## TG 14:1_30:0

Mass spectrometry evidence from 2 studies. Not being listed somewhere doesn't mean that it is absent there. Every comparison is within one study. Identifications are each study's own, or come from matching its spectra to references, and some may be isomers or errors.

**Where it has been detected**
- blood plasma (Homo sapiens)	1 study
- MCF-7 cells (Homo sapiens)	1 study
- T-47D cells (Homo sapiens)	1 study

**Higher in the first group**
- human MCF-7 breast cancer cells; giredestrant (1 nM, 7 days) vs DMSO: 1.5× (n=4)
- human MCF-7 breast cancer cells; giredestrant plus palbociclib (7 days) vs DMSO: 1.5× (n=4)

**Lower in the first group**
- human T-47D breast cancer cells; giredestrant (1 nM, 7 days) vs DMSO: 1.7× (n=4)
- human T-47D breast cancer cells; palbociclib (200 nM, 7 days) vs DMSO: 1.7× (n=4)
- human T-47D breast cancer cells; giredestrant plus palbociclib (7 days) vs DMSO: 1.9× (n=4)